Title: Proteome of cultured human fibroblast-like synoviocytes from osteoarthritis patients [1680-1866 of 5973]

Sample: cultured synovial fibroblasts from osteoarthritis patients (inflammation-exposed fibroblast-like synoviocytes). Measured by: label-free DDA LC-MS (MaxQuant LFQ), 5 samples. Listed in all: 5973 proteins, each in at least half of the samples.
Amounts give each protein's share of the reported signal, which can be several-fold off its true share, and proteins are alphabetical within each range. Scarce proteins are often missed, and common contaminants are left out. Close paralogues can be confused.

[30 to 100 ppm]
* ABCF2 (ATP-binding cassette sub-family F member 2)
* ACACA (Acetyl-CoA carboxylase 1)
* ACADS (Short-chain specific acyl-CoA dehydrogenase, mitochondrial)
* ACP2 (Lysosomal acid phosphatase)
* ACSL1 (Long-chain-fatty-acid--CoA ligase 1)
* ACTR10 (Actin-related protein 10)
* ADA (Adenosine deaminase)
* ADAM9 (Disintegrin and metalloproteinase domain-containing protein 9)
* AGK (Acylglycerol kinase, mitochondrial)
* AGPS (Alkyldihydroxyacetonephosphate synthase, peroxisomal)
* ALDH1L1 (Cytosolic 10-formyltetrahydrofolate dehydrogenase)
* ALDH4A1 (Delta-1-pyrroline-5-carboxylate dehydrogenase, mitochondrial)
* AP3S1 (AP-3 complex subunit sigma-1)
* API5 (Apoptosis inhibitor 5)
* APOL2 (Apolipoprotein L2)
* ARF5 (ADP-ribosylation factor 5)
* ARHGEF7 (Rho guanine nucleotide exchange factor 7)
* ARMC9 (LisH domain-containing protein ARMC9)
* ARMT1 (Damage-control phosphatase ARMT1)
* ASCC3 (Activating signal cointegrator 1 complex subunit 3)
* ASL (Argininosuccinate lyase)
* ATG3 (Ubiquitin-like-conjugating enzyme ATG3)
* ATP6V1G1 (V-type proton ATPase subunit G 1)
* BAG6 (Large proline-rich protein BAG6)
* BCLAF1 (Bcl-2-associated transcription factor 1)
* BLMH (Bleomycin hydrolase)
* BOLA2 (BolA-like protein 2)
* BPGM (Bisphosphoglycerate mutase)
* CAB39 (Calcium-binding protein 39)
* CARM1 (Histone-arginine methyltransferase CARM1)
* CAVIN2 (Caveolae-associated protein 2)
* CD151 (CD151 antigen)
* CD2AP (CD2-associated protein)
* CDC42EP1 (Cdc42 effector protein 1)
* CEP170 (Centrosomal protein of 170 kDa)
* CHCHD2/CHCHD2P9 (Coiled-coil-helix-coiled-coil-helix domain-containing protein 2)
* CHD4 (Chromodomain-helicase-DNA-binding protein 4)
* CISD1 (CDGSH iron-sulfur domain-containing protein 1)
* CLIC2 (Chloride intracellular channel protein 2)
* CNPY4 (Protein canopy homolog 4)
* COLGALT1 (Procollagen galactosyltransferase 1)
* COX6B1 (Cytochrome c oxidase subunit 6B1)
* COX7A2 (Cytochrome c oxidase subunit 7A2, mitochondrial)
* CPSF6 (Cleavage and polyadenylation specificity factor subunit 6)
* CPT2 (Carnitine O-palmitoyltransferase 2, mitochondrial)
* CSRP2 (Cysteine and glycine-rich protein 2)
* CTPS1 (CTP synthase 1)
* CYCS (Cytochrome c)
* CYP27A1 (Sterol 26-hydroxylase, mitochondrial)
* DBT (Lipoamide acyltransferase component of branched-chain alpha-keto acid dehydrogenase complex, mitochondrial)
* DCLK1 (Serine/threonine-protein kinase DCLK1)
* DCTN3 (Dynactin subunit 3)
* DDR2 (Discoidin domain-containing receptor 2)
* DDX42 (ATP-dependent RNA helicase DDX42)
* DLG1 (Disks large homolog 1)
* DNAJC3 (DnaJ homolog subfamily C member 3)
* DNM1 (Dynamin-1)
* DPY30 (Protein dpy-30 homolog)
* DRG1 (Developmentally-regulated GTP-binding protein 1)
* DRG2 (Developmentally-regulated GTP-binding protein 2)
* DYNLL2 (Dynein light chain 2, cytoplasmic)
* DYNLT1 (Dynein light chain Tctex-type 1)
* ECI1 (Enoyl-CoA delta isomerase 1, mitochondrial)
* EIF4E (Eukaryotic translation initiation factor 4E)
* EMC1 (ER membrane protein complex subunit 1)
* EPB41L3 (Band 4.1-like protein 3)
* ERLIN1 (Erlin-1)
* EXOC1 (Exocyst complex component 1)
* EXOC2 (Exocyst complex component 2)
* EXOC3 (Exocyst complex component 3)
* EXOC6B (Exocyst complex component 6B)
* FAM98A (Protein FAM98A)
* FAP (Prolyl endopeptidase FAP)
* FBL (rRNA 2'-O-methyltransferase fibrillarin)
* FKBP5 (Peptidyl-prolyl cis-trans isomerase FKBP5)
* FNDC3B (Fibronectin type III domain-containing protein 3B)
* GIT2 (ARF GTPase-activating protein GIT2)
* GOLT1B (Vesicle transport protein GOT1B)
* GSTT1 (Glutathione S-transferase theta-1)
* HCFC1 (Host cell factor 1)
* HECTD3 (E3 ubiquitin-protein ligase HECTD3)
* HINT2 (Adenosine 5'-monophosphoramidase HINT2)
* HK2 (Hexokinase-2)
* HNMT (Histamine N-methyltransferase)
* HPCAL1/HPCA (Hippocalcin-like protein 1)
* HSPA4L (Heat shock 70 kDa protein 4L)
* IER3IP1 (Immediate early response 3-interacting protein 1)
* IMPA1 (Inositol monophosphatase 1)
* ITGA7 (Integrin alpha-7)
* ITSN1 (Intersectin-1)
* JCAD (Junctional cadherin 5-associated protein)
* LAMB1 (Laminin subunit beta-1)
* LHPP (Phospholysine phosphohistidine inorganic pyrophosphate phosphatase)
* LIMCH1 (LIM and calponin homology domains-containing protein 1)
* LMOD1 (Leiomodin-1)
* LNPEP (Leucyl-cystinyl aminopeptidase)
* LRRN4CL (LRRN4 C-terminal-like protein)
* LUZP1 (Leucine zipper protein 1)
* LZTFL1 (Leucine zipper transcription factor-like protein 1)
* MACROD1 (ADP-ribose glycohydrolase MACROD1)
* MACROH2A2 (Core histone macro-H2A.2)
* MAOB (Amine oxidase [flavin-containing] B)
* MFAP2 (Microfibrillar-associated protein 2)
* MMP2 (72 kDa type IV collagenase)
* MON2 (Protein MON2 homolog)
* MTOR (Serine/threonine-protein kinase mTOR)
* MYG1 (MYG1 exonuclease)
* MYO5A (Unconventional myosin-Va)
* NDUFA8 (NADH dehydrogenase [ubiquinone] 1 alpha subcomplex subunit 8)
* NDUFS2 (NADH dehydrogenase [ubiquinone] iron-sulfur protein 2, mitochondrial)
* NDUFV2 (NADH dehydrogenase [ubiquinone] flavoprotein 2, mitochondrial)
* NHERF1 (Na(+)/H(+) exchange regulatory cofactor NHE-RF1)
* NIPSNAP1 (Protein NipSnap homolog 1)
* NUP50 (Nuclear pore complex protein Nup50)
* OGT (UDP-N-acetylglucosamine--peptide N-acetylglucosaminyltransferase 110 kDa subunit)
* PACSIN2 (Protein kinase C and casein kinase substrate in neurons protein 2)
* PALS2 (Protein PALS2)
* PAPSS1 (Bifunctional 3'-phosphoadenosine 5'-phosphosulfate synthase 1)
* PCYT1A (Choline-phosphate cytidylyltransferase A)
* PDCD4 (Programmed cell death protein 4)
* PDCD5 (Programmed cell death protein 5)
* PEAK1 (Inactive tyrosine-protein kinase PEAK1)
* PPFIA1 (Liprin-alpha-1)
* PPM1A (Protein phosphatase 1A)
* PPP1R12C (Protein phosphatase 1 regulatory subunit 12C)
* PPP3R1 (Calcineurin subunit B type 1)
* PPP6R3 (Serine/threonine-protein phosphatase 6 regulatory subunit 3)
* PPT1 (Palmitoyl-protein thioesterase 1)
* PRKAG1 (5'-AMP-activated protein kinase subunit gamma-1)
* PRKCA (Protein kinase C alpha type)
* PRMT1 (Protein arginine N-methyltransferase 1)
* PRNP (Major prion protein)
* PROCR (Endothelial protein C receptor)
* PRPF19 (Pre-mRNA-processing factor 19)
* PRPF6 (Pre-mRNA-processing factor 6)
* PSIP1 (PC4 and SFRS1-interacting protein)
* PTGS1 (Prostaglandin G/H synthase 1)
* PTP4A2 (Protein tyrosine phosphatase type IVA 2)
* QKI (KH domain-containing RNA-binding protein QKI)
* RAB35 (Ras-related protein Rab-35)
* RAD23A (UV excision repair protein RAD23 homolog A)
* RAP2B (Ras-related protein Rap-2b)
* RASA1 (Ras GTPase-activating protein 1)
* RBBP7 (Histone-binding protein RBBP7)
* RBM12 (RNA-binding protein 12)
* RBM4 (RNA-binding protein 4)
* RBMS1 (RNA-binding motif, single-stranded-interacting protein 1)
* RIDA (2-iminobutanoate/2-iminopropanoate deaminase)
* RPL30 (Large ribosomal subunit protein eL30)
* RPS29 (Small ribosomal subunit protein uS14)
* RRAGA (Ras-related GTP-binding protein A)
* SAR1B (Small COPII coat GTPase SAR1B)
* SEC62 (Translocation protein SEC62)
* SETD7 (Histone-lysine N-methyltransferase SETD7)
* SGCB (Beta-sarcoglycan)
* SLC25A13 (Electrogenic aspartate/glutamate antiporter SLC25A13, mitochondrial)
* SLC27A1 (Long-chain fatty acid transport protein 1)
* SLC44A2 (Choline transporter-like protein 2)
* SLFN5 (Schlafen family member 5)
* SNRPA1 (U2 small nuclear ribonucleoprotein A')
* SNRPD3 (Small nuclear ribonucleoprotein Sm D3)
* SNX12 (Sorting nexin-12)
* SP100 (Nuclear autoantigen Sp-100)
* SPEN (Msx2-interacting protein)
* SPTLC1 (Serine palmitoyltransferase 1)
* SRP9 (Signal recognition particle 9 kDa protein)
* SRSF9 (Serine/arginine-rich splicing factor 9)
* STXBP3 (Syntaxin-binding protein 3)
* SVIL (Supervillin)
* TBC1D9B (TBC1 domain family member 9B)
* TBCB (Tubulin-folding cofactor B)
* TBL1XR1 (F-box-like/WD repeat-containing protein TBL1XR1)
* TCEA1 (Transcription elongation factor A protein 1)
* THOP1 (Thimet oligopeptidase)
* THUMPD1 (THUMP domain-containing protein 1)
* TIAL1 (Nucleolysin TIAR)
* TICAM2/TMED7 (TIR domain-containing adapter molecule 2)
* TIMM44 (Mitochondrial import inner membrane translocase subunit TIM44)
* TMED4 (Transmembrane emp24 domain-containing protein 4)
* TOLLIP (Toll-interacting protein)
* TOR1AIP2 (Torsin-1A-interacting protein 2)
* TST (Thiosulfate sulfurtransferase)
* TVP23C (Golgi apparatus membrane protein TVP23 homolog C)
* UBXN6 (UBX domain-containing protein 6)
* UFD1 (Ubiquitin recognition factor in ER-associated degradation protein 1)
* YES1 (Tyrosine-protein kinase Yes)
* ZMPSTE24 (CAAX prenyl protease 1 homolog)